**Bos taurus RRP12 Ribosomal RNA processing 12 homolog**

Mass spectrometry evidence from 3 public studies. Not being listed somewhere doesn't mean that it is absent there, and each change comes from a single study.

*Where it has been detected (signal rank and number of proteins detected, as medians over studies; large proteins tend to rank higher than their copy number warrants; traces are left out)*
MDBK cells (Bos taurus with Caprine alphaherpesvirus 1) | #990 of 3100 (1 study)
MDBK cells | #1000 of 3100 (1 study)
myoblasts | #1800 of 4800 (1 study)
granulosa cells | #2100 of 4100 (1 study)

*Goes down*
primary bovine myoblast lines derived from skeletal muscle and expanded in culture; conventional differentiation medium vs undifferentiated myoblasts in myoblast medium: 1.8-fold (n=2)